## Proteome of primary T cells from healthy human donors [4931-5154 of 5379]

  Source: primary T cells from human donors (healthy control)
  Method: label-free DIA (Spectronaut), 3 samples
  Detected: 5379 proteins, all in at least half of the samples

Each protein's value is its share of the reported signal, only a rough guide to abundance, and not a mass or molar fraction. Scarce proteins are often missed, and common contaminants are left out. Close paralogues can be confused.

| gene | name | amount (ppm) |
| --- | --- | --- |
| SPICE1 | Spindle and centriole-associated protein 1 | 2.8 |
| CCDC69 | Coiled-coil domain-containing protein 69 | 2.8 |
| PALLD | Palladin | 2.7 |
| TRIM4 | E3 ubiquitin-protein ligase TRIM4 | 2.7 |
| AP4E1 | AP-4 complex subunit epsilon-1 | 2.7 |
| ZNHIT2 | Zinc finger HIT domain-containing protein 2 | 2.7 |
| ASAP1 | Arf-GAP with SH3 domain, ANK repeat and PH domain-containing protein 1 | 2.7 |
| GPX7 | Glutathione peroxidase 7 | 2.7 |
| MED24 | Mediator of RNA polymerase II transcription subunit 24 | 2.7 |
| SLC38A2 | Sodium-coupled neutral amino acid symporter 2 | 2.7 |
| KLC4 | Kinesin light chain 4 | 2.7 |
| NHEJ1 | Non-homologous end-joining factor 1 | 2.7 |
| NLRX1 | NLR family member X1 | 2.7 |
| AFG2B | ATPase family gene 2 protein homolog B | 2.7 |
| BIRC2 | Baculoviral IAP repeat-containing protein 2 | 2.7 |
| FADS2 | Acyl-CoA 6-desaturase | 2.7 |
| LZTR1 | Leucine-zipper-like transcriptional regulator 1 | 2.7 |
| OTUD7B | OTU domain-containing protein 7B | 2.7 |
| TCF20 | Transcription factor 20 | 2.7 |
| GSPT2 | Eukaryotic peptide chain release factor GTP-binding subunit ERF3B | 2.7 |
| MON1B | Vacuolar fusion protein MON1 homolog B | 2.7 |
| CDC123 | Translation initiation factor eIF2 assembly protein | 2.6 |
| CCNT1 | Cyclin-T1 | 2.6 |
| PI4KB | Phosphatidylinositol 4-kinase beta | 2.6 |
| DENND3 | DENN domain-containing protein 3 | 2.6 |
| GMNN | Geminin | 2.6 |
| GOLGA4 | Golgin subfamily A member 4 | 2.6 |
| PARL | Presenilin-associated rhomboid-like protein, mitochondrial | 2.6 |
| ZNF131 | Zinc finger protein 131 | 2.6 |
| TTC4 | Tetratricopeptide repeat protein 4 | 2.6 |
| NLRP2 | NACHT, LRR and PYD domains-containing protein 2 | 2.6 |
| COMMD2 | COMM domain-containing protein 2 | 2.6 |
| DCUN1D3 | DCN1-like protein 3 | 2.6 |
| ARID4A | AT-rich interactive domain-containing protein 4A | 2.6 |
| MED30 | Mediator of RNA polymerase II transcription subunit 30 | 2.6 |
| CENPU | Centromere protein U | 2.6 |
| AKTIP | AKT-interacting protein | 2.6 |
| DENND10 | DENN domain-containing protein 10 | 2.6 |
| PTPRE | Receptor-type tyrosine-protein phosphatase epsilon | 2.6 |
| FAM169A | Soluble lamin-associated protein of 75 kDa | 2.6 |
| HYCC1 | Hyccin | 2.6 |
| TRIM5 | Tripartite motif-containing protein 5 | 2.6 |
| CD40LG | CD40 ligand | 2.6 |
| POLE | DNA polymerase epsilon catalytic subunit A | 2.6 |
| AP4M1 | AP-4 complex subunit mu-1 | 2.5 |
| ATF7 | Cyclic AMP-dependent transcription factor ATF-7 | 2.5 |
| WDR62 | WD repeat-containing protein 62 | 2.5 |
| KIAA1671 | Uncharacterized protein KIAA1671 | 2.5 |
| KDM6A | Lysine-specific demethylase 6A | 2.5 |
| PRKCI | Protein kinase C iota type | 2.5 |
| NFKBIE | NF-kappa-B inhibitor epsilon | 2.5 |
| CBX6 | Chromobox protein homolog 6 | 2.5 |
| SETMAR | Histone-lysine N-methyltransferase SETMAR | 2.5 |
| MYT1L | Myelin transcription factor 1-like protein | 2.5 |
| NUP42 | Nucleoporin NUP42 | 2.5 |
| GLT8D1 | Glycosyltransferase 8 domain-containing protein 1 | 2.5 |
| SARM1 | NAD(+) hydrolase SARM1 | 2.5 |
| DHPS | Deoxyhypusine synthase | 2.5 |
| JAK2 | Tyrosine-protein kinase JAK2 | 2.5 |
| FAM133B | Protein FAM133B | 2.5 |
| DNMT3A | DNA (cytosine-5)-methyltransferase 3A | 2.5 |
| CCDC186 | Coiled-coil domain-containing protein 186 | 2.5 |
| KIF20A | Kinesin-like protein KIF20A | 2.5 |
| MLLT6 | Protein AF-17 | 2.5 |
| MAN1A2 | Mannosyl-oligosaccharide 1,2-alpha-mannosidase IB | 2.5 |
| AURKA | Aurora kinase A | 2.5 |
| SIRT3 | NAD-dependent protein deacetylase sirtuin-3, mitochondrial | 2.4 |
| MMGT1 | ER membrane protein complex subunit 5 | 2.4 |
| WDR46 | WD repeat-containing protein 46 | 2.4 |
| KNSTRN | Small kinetochore-associated protein | 2.4 |
| TRMT5 | tRNA (guanine(37)-N(1))-methyltransferase | 2.4 |
| CALHM2 | Calcium homeostasis modulator protein 2 | 2.4 |
| DROSHA | Ribonuclease 3 | 2.4 |
| LONP2 | Lon protease homolog 2, peroxisomal | 2.4 |
| RETREG2 | Reticulophagy regulator 2 | 2.4 |
| BRAP | BRCA1-associated protein | 2.4 |
| SKA1 | SKA complex subunit 1 | 2.4 |
| SRR | Serine racemase | 2.4 |
| NCOA2 | Nuclear receptor coactivator 2 | 2.4 |
| GTPBP3 | 5-taurinomethyluridine-[tRNA] synthase subunit GTPB3, mitochondrial | 2.4 |
| CDKN2A | Cyclin-dependent kinase inhibitor 2A | 2.4 |
| GRAMD1B | Protein Aster-B | 2.4 |
| ARG2 | Arginase-2, mitochondrial | 2.4 |
| NPEPL1 | Probable aminopeptidase NPEPL1 | 2.4 |
| TGS1 | Trimethylguanosine synthase | 2.4 |
| FUCA2 | Plasma alpha-L-fucosidase | 2.4 |
| LDLRAP1 | Low density lipoprotein receptor adapter protein 1 | 2.4 |
| MARS2 | Methionine--tRNA ligase, mitochondrial | 2.4 |
| FOXO1 | Forkhead box protein O1 | 2.4 |
| CRK | Adapter molecule crk | 2.4 |
| NABP2 | SOSS complex subunit B1 | 2.4 |
| TOP3B | DNA topoisomerase 3-beta-1 | 2.4 |
| AMFR | E3 ubiquitin-protein ligase AMFR | 2.4 |
| GPN3 | GPN-loop GTPase 3 | 2.4 |
| ANKIB1 | Ankyrin repeat and IBR domain-containing protein 1 | 2.4 |
| TAF1 | Transcription initiation factor TFIID subunit 1 | 2.4 |
| ACP2 | Lysosomal acid phosphatase | 2.4 |
| PLA2G4A | Cytosolic phospholipase A2 | 2.4 |
| TSR2 | Pre-rRNA-processing protein TSR2 homolog | 2.4 |
| APBB1 | Amyloid beta precursor protein binding family B member 1 | 2.3 |
| VPS50 | Syndetin | 2.3 |
| ZNF280C | Zinc finger protein 280C | 2.3 |
| CCND3 | G1/S-specific cyclin-D3 | 2.3 |
| ATG101 | Autophagy-related protein 101 | 2.3 |
| RAD17 | Cell cycle checkpoint protein RAD17 | 2.3 |
| PIK3IP1 | Phosphoinositide-3-kinase-interacting protein 1 | 2.3 |
| MRFAP1 | MORF4 family-associated protein 1 | 2.3 |
| HPS3 | BLOC-2 complex member HPS3 | 2.3 |
| ICAM2 | Intercellular adhesion molecule 2 | 2.3 |
| MRPL23 | Large ribosomal subunit protein uL23m | 2.3 |
| TRAV13-1 | T cell receptor alpha variable 13-1 | 2.3 |
| BRAT1 | Integrator complex assembly factor BRAT1 | 2.3 |
| NCF1B/NCF1 | Putative neutrophil cytosol factor 1B | 2.3 |
| APOL1 | Apolipoprotein L1 | 2.3 |
| ECSIT | Evolutionarily conserved signaling intermediate in Toll pathway, mitochondrial | 2.3 |
| METTL5 | rRNA N(6)-adenosine-methyltransferase METTL5 | 2.3 |
| TGFBR1 | TGF-beta receptor type-1 | 2.3 |
| C6orf47 | Uncharacterized protein C6orf47 | 2.3 |
| MINDY3 | Ubiquitin carboxyl-terminal hydrolase MINDY-3 | 2.3 |
| CWF19L2 | CWF19-like protein 2 | 2.3 |
| BCAS3 | BCAS3 microtubule associated cell migration factor | 2.3 |
| PRRC2B | Protein PRRC2B | 2.2 |
| CLCC1 | Chloride channel CLIC-like protein 1 | 2.2 |
| USP16 | Ubiquitin carboxyl-terminal hydrolase 16 | 2.2 |
| RAB2B | Ras-related protein Rab-2B | 2.2 |
| ACSL6 | Long-chain-fatty-acid--CoA ligase 6 | 2.2 |
| IFI44L | Interferon-induced protein 44-like | 2.2 |
| CDCA2 | Cell division cycle-associated protein 2 | 2.2 |
| SH3BP5 | SH3 domain-binding protein 5 | 2.2 |
| LZTFL1 | Leucine zipper transcription factor-like protein 1 | 2.2 |
| CCDC71L | Coiled-coil domain-containing protein 71L | 2.2 |
| AFF1 | AF4/FMR2 family member 1 | 2.2 |
| CBX8 | Chromobox protein homolog 8 | 2.2 |
| TTK | Dual specificity protein kinase TTK | 2.2 |
| SPP2 | Secreted phosphoprotein 24 | 2.2 |
| SLC7A1 | High affinity cationic amino acid transporter 1 | 2.2 |
| SMAD4 | Mothers against decapentaplegic homolog 4 | 2.2 |
| BUB1B | Mitotic checkpoint serine/threonine-protein kinase BUB1 beta | 2.1 |
| CISH | Cytokine-inducible SH2-containing protein | 2.1 |
| CHD6 | Chromodomain-helicase-DNA-binding protein 6 | 2.1 |
| LTB | Lymphotoxin-beta | 2.1 |
| HEATR5B | HEAT repeat-containing protein 5B | 2.1 |
| DIS3L | DIS3-like exonuclease 1 | 2.1 |
| ANKRD39 | Ankyrin repeat domain-containing protein 39 | 2.1 |
| RCC1L | RCC1-like G exchanging factor-like protein | 2.1 |
| KDM4B | Lysine-specific demethylase 4B | 2.1 |
| GINS3 | DNA replication complex GINS protein PSF3 | 2.1 |
| CASC3 | Protein CASC3 | 2.1 |
| SLC30A6 | Zinc transporter 6 | 2.1 |
| NSUN6 | tRNA (cytosine(72)-C(5))-methyltransferase NSUN6 | 2.1 |
| SP2 | Transcription factor Sp2 | 2.1 |
| AP4B1 | AP-4 complex subunit beta-1 | 2 |
| MOSPD2 | Motile sperm domain-containing protein 2 | 2 |
| MYOF | Myoferlin | 2 |
| MAOA | Amine oxidase [flavin-containing] A | 2 |
| SMYD5 | Protein-lysine N-trimethyltransferase SMYD5 | 2 |
| BRD9 | Bromodomain-containing protein 9 | 2 |
| WDR41 | WD repeat-containing protein 41 | 2 |
| ANLN | Anillin | 2 |
| NF1 | Neurofibromin | 2 |
| IL7R | Interleukin-7 receptor subunit alpha | 2 |
| ZCCHC2 | Zinc finger CCHC domain-containing protein 2 | 2 |
| CD69 | Early activation antigen CD69 | 2 |
| Mgu | Uroporphyrinogen-III synthase | 2 |
| ACP6 | Lysophosphatidic acid phosphatase type 6 | 2 |
| PANK2 | Pantothenate kinase 2, mitochondrial | 2 |
| MAP4K5 | Mitogen-activated protein kinase kinase kinase kinase 5 | 2 |
| GPR183 | G-protein coupled receptor 183 | 2 |
| NAA30 | N-alpha-acetyltransferase 30 | 2 |
| ATG13 | Autophagy-related protein 13 | 1.9 |
| FASTKD1 | FAST kinase domain-containing protein 1, mitochondrial | 1.9 |
| RILPL2 | RILP-like protein 2 | 1.9 |
| TIPIN | TIMELESS-interacting protein | 1.9 |
| DTL | Denticleless protein homolog | 1.9 |
| CCNA2 | Cyclin-A2 | 1.9 |
| CEP170 | Centrosomal protein of 170 kDa | 1.9 |
| ZDHHC18 | Palmitoyltransferase ZDHHC18 | 1.9 |
| OGFOD1 | Prolyl 3-hydroxylase OGFOD1 | 1.9 |
| GOSR2 | Golgi SNAP receptor complex member 2 | 1.9 |
| MED25 | Mediator of RNA polymerase II transcription subunit 25 | 1.9 |
| FSD1L | FSD1-like protein | 1.9 |
| KATNAL1 | Katanin p60 ATPase-containing subunit A-like 1 | 1.9 |
| PLA2G15 | Lysosomal phospholipase A and acyltransferase | 1.9 |
| FPGS | Folylpolyglutamate synthase, mitochondrial | 1.9 |
| LRPAP1 | Alpha-2-macroglobulin receptor-associated protein | 1.9 |
| MFN1 | Mitofusin-1 | 1.9 |
| OS9 | Protein OS-9 | 1.9 |
| MICAL2 | [F-actin]-monooxygenase MICAL2 | 1.9 |
| STK38L | Serine/threonine-protein kinase 38-like | 1.9 |
| LSR | Lipolysis-stimulated lipoprotein receptor | 1.9 |
| PRKAB1 | 5'-AMP-activated protein kinase subunit beta-1 | 1.9 |
| MATK | Megakaryocyte-associated tyrosine-protein kinase | 1.9 |
| TRAF3 | TNF receptor-associated factor 3 | 1.8 |
| MTFR2 | Mitochondrial fission regulator 2 | 1.8 |
| GOLGA5 | Golgin subfamily A member 5 | 1.8 |
| ESCO2 | N-acetyltransferase ESCO2 | 1.8 |
| PARVB | Beta-parvin | 1.8 |
| ANPEP | Aminopeptidase N | 1.8 |
| TFDP1 | Transcription factor Dp-1 | 1.8 |
| RBM45 | RNA-binding protein 45 | 1.8 |
| RFXAP | Regulatory factor X-associated protein | 1.8 |
| SDHAF2 | Succinate dehydrogenase assembly factor 2, mitochondrial | 1.8 |
| MLST8 | Target of rapamycin complex subunit LST8 | 1.8 |
| GFM2 | Ribosome-releasing factor 2, mitochondrial | 1.8 |
| CELF1 | CUGBP Elav-like family member 1 | 1.8 |
| AKAP1 | A-kinase anchor protein 1, mitochondrial | 1.8 |
| EP300 | Histone acetyltransferase p300 | 1.8 |
| SLC12A2 | Solute carrier family 12 member 2 | 1.8 |
| TOM1L2 | TOM1-like protein 2 | 1.8 |
| COPRS | Coordinator of PRMT5 and differentiation stimulator | 1.8 |
| ZER1 | Protein zer-1 homolog | 1.8 |
| EEF1AKMT4-ECE2 | EEF1AKMT4-ECE2 readthrough transcript protein | 1.8 |
| CNOT8 | CCR4-NOT transcription complex subunit 8 | 1.8 |
| VANGL1 | Vang-like protein 1 | 1.8 |
| NCOA6 | Nuclear receptor coactivator 6 | 1.8 |
| MIIP | Migration and invasion-inhibitory protein | 1.7 |
| ISOC2 | Isochorismatase domain-containing protein 2 | 1.7 |
| GATAD1 | GATA zinc finger domain-containing protein 1 | 1.7 |
| TFB1M | Dimethyladenosine transferase 1, mitochondrial | 1.7 |
| DDX59 | Probable ATP-dependent RNA helicase DDX59 | 1.7 |
| DHTKD1 | 2-oxoadipate dehydrogenase complex component E1 | 1.7 |
| HAUS3 | HAUS augmin-like complex subunit 3 | 1.7 |
| CEP120 | Centrosomal protein of 120 kDa | 1.7 |
| TBC1D22B | TBC1 domain family member 22B | 1.7 |